## Mus musculus Seminal vesicle secretory protein 6 (Svs6)

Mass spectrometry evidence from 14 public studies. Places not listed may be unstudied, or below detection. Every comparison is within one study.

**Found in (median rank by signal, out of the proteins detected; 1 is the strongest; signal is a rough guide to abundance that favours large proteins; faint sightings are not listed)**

- seminal vesicle fluid — no. 4 of 530 (2 studies, 3 to 4)
- prostate — no. 200 of 3100 (2 studies, 41 to 350)
- urine — no. 570 of 1200 (2 studies, 43 to 1100)
- brown adipose tissue — no. 1500 of 4600 (3 studies, 760 to 1700)
- epididymal white adipose tissue — no. 1500 of 4400 (3 studies, 890 to 2500)
- gonadal adipose tissue — no. 4400 of 6400 (1 study)

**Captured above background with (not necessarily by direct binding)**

- pull-downs with avidin beads from mouse liver lysate; RACK2 pull-down vs beads without RACK2: 4.2× (n=2)